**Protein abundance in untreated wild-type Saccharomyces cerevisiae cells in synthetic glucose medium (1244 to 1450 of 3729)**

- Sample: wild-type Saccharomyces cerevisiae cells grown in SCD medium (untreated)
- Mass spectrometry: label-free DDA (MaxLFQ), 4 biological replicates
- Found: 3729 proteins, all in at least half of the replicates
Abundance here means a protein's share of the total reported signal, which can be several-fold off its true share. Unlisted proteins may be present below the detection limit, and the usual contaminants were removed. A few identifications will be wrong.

LSM complex subunit LSM2 (LSM2): 44 ppm; U3 small nucleolar RNA-associated protein 5 (UTP5): 44 ppm; Mitochondrial glycine transporter YMC1 (YMC1): 44 ppm; Phosphatidyl-N-methylethanolamine N-methyltransferase (OPI3): 44 ppm; Minichromosome maintenance protein 5 (MCM5): 44 ppm; Protein KRI1 (KRI1): 43 ppm; Methylenetetrahydrofolate dehydrogenase [NAD(+)] (MTD1): 43 ppm; Replication factor A protein 3 (RFA3): 43 ppm; tRNA pseudouridine synthase 4 (PUS4): 43 ppm; Prefoldin subunit 3 (PAC10): 43 ppm; Translation initiation factor eIF2B subunit delta (GCD2): 43 ppm; High-affinity glucose transporter HXT2 (HXT2): 43 ppm; Bud neck protein 5 (BNI5): 43 ppm; Monoglyceride lipase (YJU3): 43 ppm; ATP-dependent RNA helicase DRS1 (DRS1): 43 ppm; Oxalate--CoA ligase (PCS60): 43 ppm; Small ribosomal subunit protein mS43 (MRP1): 43 ppm.
Probable secreted beta-glucosidase UTH1 (UTH1): 43 ppm; U3 small nucleolar ribonucleoprotein protein IMP3 (IMP3): 42 ppm; Mitochondrial nuclease (NUC1): 42 ppm; Ubiquitin-conjugating enzyme E2 13 (UBC13): 42 ppm; Cytosolic neutral trehalase (NTH1): 42 ppm; Respiratory supercomplex factor 2, mitochondrial (RCF2): 42 ppm; Serine/threonine-protein phosphatase PP1-1 (SIT4): 42 ppm; 26S proteasome regulatory subunit RPN13 (RPN13): 42 ppm; Nuclear protein localization protein 4 (NPL4): 42 ppm; Protein MLP1 (MLP1): 42 ppm; ATP synthase subunit f, mitochondrial (ATP17): 42 ppm; Probable 1,3-beta-glucanosyltransferase GAS3 (GAS3): 42 ppm; 2-(3-amino-3-carboxypropyl)histidine synthase subunit 2 (DPH2): 42 ppm; Mitochondrial import inner membrane translocase subunit TIM16 (PAM16): 42 ppm; Dimethyladenosine transferase (DIM1): 42 ppm; SAGA complex/transcription factor TFIID complex subunit TAF12 (TAF12): 42 ppm; CCR4-associated factor 16 (CAF16): 42 ppm.
Small ribosomal subunit protein mS29 (RSM23): 42 ppm; Chromatin structure-remodeling complex protein RSC6 (RSC6): 42 ppm; Protein ERP2 (ERP2): 42 ppm; Serine/threonine-protein phosphatase PP-Z1 (PPZ1): 42 ppm; Nucleoporin NUP192 (NUP192): 42 ppm; Late secretory pathway protein AVL9 (AVL9): 41 ppm; Large ribosomal subunit protein uL11m (MRPL19): 41 ppm; U3 small nucleolar RNA-associated protein 14 (UTP14): 41 ppm; DNA-directed RNA polymerase II subunit RPB3 (RPB3): 41 ppm; PMA1 stabilization in the Golgi protein 1 (PSG1): 41 ppm; Vacuolar-sorting protein SNF7 (SNF7): 41 ppm; DNA-directed RNA polymerase II subunit RPB9 (RPB9): 41 ppm; 2-methoxy-6-polyprenyl-1,4-benzoquinol methylase, mitochondrial (COQ5): 41 ppm; RNA polymerase-associated protein CTR9 (CTR9): 41 ppm; Actin cytoskeleton-regulatory complex protein END3 (END3): 41 ppm; Uncharacterized oxidoreductase YIR035C (YIR035C): 41 ppm; Protein SMY2 (SMY2): 41 ppm.
E4 ubiquitin-protein ligase UFD2 (UFD2): 41 ppm; Epsin-2 (ENT2): 40 ppm; Ribosome assembly protein SQT1 (SQT1): 40 ppm; Ubiquitin carboxyl-terminal hydrolase 1 (UBP1): 40 ppm; Exosome complex component RRP43 (RRP43): 40 ppm; Large ribosomal subunit protein bL27m (MRP7): 40 ppm; Ribosome biogenesis ATPase RIX7 (RIX7): 40 ppm; Inorganic phosphate transporter PHO86 (PHO86): 40 ppm; SWI/SNF complex subunit SWI3 (SWI3): 40 ppm; RNA-binding protein RMD9, mitochondrial (RMD9): 40 ppm; Nucleoporin NUP120 (NUP120): 40 ppm; LSM complex subunit LSM4 (LSM4): 40 ppm; Ubiquitin carboxyl-terminal hydrolase 2 (UBP2): 40 ppm; Cytochrome c oxidase subunit 9, mitochondrial (COX9): 40 ppm; Putative Xaa-Pro aminopeptidase FRA1 (FRA1): 40 ppm; Flap endonuclease 1 (RAD27): 40 ppm; Ras-like protein 1 (RAS1): 39 ppm.
Nucleoporin NUP57 (NUP57): 39 ppm; Enolase-phosphatase E1 (UTR4): 39 ppm; SAGA complex/transcription factor TFIID complex subunit TAF6 (TAF6): 39 ppm; Golgi to ER traffic protein 2 (GET2): 39 ppm; Guanine nucleotide-binding protein alpha-1 subunit (GPA1): 39 ppm; Protein NRD1 (NRD1): 39 ppm; RNA polymerase II-associated protein 1 (PAF1): 39 ppm; Mitochondrial import inner membrane translocase subunit TIM8 (TIM8): 39 ppm; Chromatin structure-remodeling complex subunit RSC7 (NPL6): 39 ppm; Large ribosomal subunit protein mL57 (MRPL15): 39 ppm; N-terminal acetyltransferase B complex subunit MDM20 (MDM20): 39 ppm; Rab proteins geranylgeranyltransferase component A (MRS6): 39 ppm; Protein THO1 (THO1): 39 ppm; Styryl dye vacuolar localization protein 3 (SVL3): 39 ppm; DNA repair/transcription protein MET18/MMS19 (MET18): 39 ppm; DNA-directed RNA polymerase I subunit RPA12 (RPA12): 39 ppm; Nucleolar protein 6 (NOP6): 39 ppm.
Nucleolar protein NET1 (NET1): 39 ppm; Ceramide very long chain fatty acid hydroxylase SCS7 (SCS7): 39 ppm; Mitochondrial import inner membrane translocase subunit TIM14 (PAM18): 39 ppm; Uncharacterized protein YNL108C (YNL108C): 38 ppm; Transcriptional regulatory protein UME1 (UME1): 38 ppm; Intracellular protein transport protein USO1 (USO1): 38 ppm; Shuttling pre-60S factor ECM1 (ECM1): 38 ppm; ATP-dependent kinase YFH7 (YFH7): 38 ppm; Chromatin structure-remodeling complex subunit RSC4 (RSC4): 38 ppm; Broad-specificity phosphatase YOR283W (YOR283W): 38 ppm; Peroxiredoxin PRX1, mitochondrial (PRX1): 38 ppm; Ubiquitin-conjugating enzyme variant MMS2 (MMS2): 38 ppm; Signal recognition particle subunit SEC65 (SEC65): 38 ppm; Ran-specific GTPase-activating protein 2 (YRB2): 38 ppm; Protein CASP (COY1): 38 ppm; Small ribosomal subunit protein uS2m (MRP4): 38 ppm; Glyoxalase I (GLO1): 38 ppm.
Mediator of RNA polymerase II transcription subunit 20 (SRB2): 38 ppm; Protein disulfide-isomerase EUG1 (EUG1): 38 ppm; Nucleolar pre-ribosomal-associated protein 2 (URB2): 37 ppm; Phosphatidylserine decarboxylase proenzyme 1, mitochondrial (PSD1): 37 ppm; Transposon Ty1-PL Gag polyprotein (TY1A-PL/TY1A-LR2/TY1A-ER1/…): 37 ppm; Non-classical export protein 2 (NCE102): 37 ppm; Protein SSP120 (SSP120): 37 ppm; Choline kinase (CKI1): 37 ppm; Protein NSG2 (NSG2): 37 ppm; tRNA ligase (TRL1): 37 ppm; Putative glycosyltransferase HOC1 (HOC1): 37 ppm; Probable family 17 glucosidase SCW10 (SCW10): 37 ppm; Kinetochore protein SLK19 (SLK19): 37 ppm; Large ribosomal subunit protein uL10m (MRPL11): 37 ppm; Low-affinity glucose transporter HXT1 (HXT1): 37 ppm; Pumilio homology domain family member 4 (PUF4): 37 ppm; Nucleoporin NUP84 (NUP84): 37 ppm.
mRNA export factor GLE2 (GLE2): 37 ppm; LSM1-LSM7 complex subunit LSM1 (LSM1): 36 ppm; 25S rRNA (adenine(645)-N(1))-methyltransferase (RRP8): 36 ppm; Poly(A) polymerase (PAP1): 36 ppm; Nicotinate-nucleotide pyrophosphorylase [carboxylating] (BNA6): 36 ppm; Putative uncharacterized oxidoreductase YGL039W (YGL039W): 36 ppm; Deoxyribonuclease Tat-D (YBL055C): 36 ppm; S-adenosyl-L-methionine-dependent tRNA 4-demethylwyosine synthase (TYW1): 36 ppm; Replication factor C subunit 5 (RFC5): 36 ppm; Altered inheritance of mitochondria protein 24, mitochondrial (AIM24): 36 ppm; Protein CBP3, mitochondrial (CBP3): 36 ppm; 2-(3-amino-3-carboxypropyl)histidine synthase subunit 1 (DPH1): 36 ppm; Signal recognition particle subunit SRP14 (SRP14): 36 ppm; DNA topoisomerase 1 (TOP1): 36 ppm; Replication factor C subunit 4 (RFC4): 36 ppm; Protein PSP2 (PSP2): 36 ppm; ER membrane protein complex subunit 4 (EMC4): 36 ppm.
Nucleoporin NUP157 (NUP157): 36 ppm; Cell membrane protein YLR413W (YLR413W): 36 ppm; ER membrane protein complex subunit 5 (EMC5): 36 ppm; Protein MAK16 (MAK16): 35 ppm; Protein BCH1 (BCH1): 35 ppm; D-aminoacyl-tRNA deacylase (DTD1): 35 ppm; Biotin--protein ligase (BPL1): 35 ppm; Translation machinery-associated protein 64 (TMA64): 35 ppm; CCA tRNA nucleotidyltransferase, mitochondrial (CCA1): 35 ppm; Regulator of calcineurin 2 (RCN2): 35 ppm; Uncharacterized protein YGL082W (YGL082W): 35 ppm; Small ribosomal subunit protein mS45 (MRPS35): 35 ppm; TATA-box-binding protein (SPT15): 35 ppm; Serine/threonine-protein kinase RCK2 (RCK2): 35 ppm; LSM complex subunit LSM6 (LSM6): 35 ppm; Ribosome biogenesis protein SSF1 (SSF1): 35 ppm; Structural maintenance of chromosomes protein 3 (SMC3): 35 ppm.
Protein GLC8 (GLC8): 35 ppm; mRNA-binding protein PUF3 (PUF3): 35 ppm; Protein KTI12 (KTI12): 35 ppm; Casein kinase I homolog 1 (YCK1): 34 ppm; Protein phosphatase PP2A regulatory subunit B (CDC55): 34 ppm; DNA replication licensing factor MCM4 (MCM4): 34 ppm; Exosome complex component CSL4 (CSL4): 34 ppm; Cell wall mannoprotein HSP150 (HSP150): 34 ppm; Protein YIM1 (YIM1): 34 ppm; Exosome complex exonuclease RRP6 (RRP6): 34 ppm; Peroxiredoxin DOT5 (DOT5): 34 ppm; Uncharacterized protein YNL208W (YNL208W): 34 ppm; Protein TED1 (TED1): 34 ppm; Protein DOM34 (DOM34): 34 ppm; Actin-like protein ARP8 (ARP8): 34 ppm; Protein SST2 (SST2): 34 ppm; Probable circularly permuted 1,3-beta-glucanase YJL171C (TOH1): 34 ppm.
Nucleoporin NUP188 (NUP188): 34 ppm; Ubiquinone biosynthesis monooxygenase COQ6, mitochondrial (COQ6): 34 ppm; Vacuolar protein-sorting-associated protein 46 (DID2): 34 ppm; Serine/threonine-protein kinase RIO2 (RIO2): 34 ppm; Benzil reductase ((S)-benzoin forming) IRC24 (IRC24): 33 ppm; Oxysterol-binding protein homolog 6 (OSH6): 33 ppm; Nucleoporin NUP82 (NUP82): 33 ppm; GTP-binding protein YPT6 (YPT6): 33 ppm; Protein transport protein SBH1 (SBH1): 33 ppm; Ribosome biogenesis protein NOP53 (NOP53): 33 ppm; DNA mismatch repair protein MSH2 (MSH2): 33 ppm; PX domain-containing protein LEC1 (LEC1): 33 ppm; Synchronized import protein 1 (SYO1): 33 ppm; Tyrosine-protein phosphatase YVH1 (YVH1): 33 ppm; Synaptobrevin homolog 2 (SNC2): 33 ppm; AP-1 complex subunit gamma-1 (APL4): 33 ppm; Small ribosomal subunit protein uS4m (NAM9): 33 ppm.
Cyclin-dependent protein kinase PHO85 (PHO85): 33 ppm; ATP-dependent clpX-like chaperone, mitochondrial (MCX1): 33 ppm; Golgin IMH1 (IMH1): 33 ppm; Ubiquitin carboxyl-terminal hydrolase 14 (UBP14): 33 ppm; Mitogen-activated protein kinase FUS3 (FUS3): 33 ppm; Cell division control protein 42 (CDC42): 33 ppm; Fork head protein homolog 1 (FKH1): 33 ppm; THO complex subunit MFT1 (MFT1): 33 ppm; Porphobilinogen deaminase (HEM3): 33 ppm; Phosphopantetheine adenylyltransferase (CAB4): 33 ppm; Probable phosphoglycerate mutase PMU1 (PMU1): 33 ppm; Putative zinc metalloproteinase YIL108W (YIL108W): 33 ppm; Small ribosomal subunit protein uS7m (RSM7): 33 ppm; RNA-binding protein MRN1 (MRN1): 33 ppm; DNA-directed RNA polymerases I, II, and III subunit RPABC5 (RPB10): 32 ppm; Antiviral protein SKI8 (SKI8): 32 ppm; Uncharacterized protein YFR016C (YFR016C): 32 ppm.
Vacuolar protein sorting-associated protein 30 (VPS30): 32 ppm; Translocation protein SEC72 (SEC72): 32 ppm; Prefoldin subunit 2 (GIM4): 32 ppm.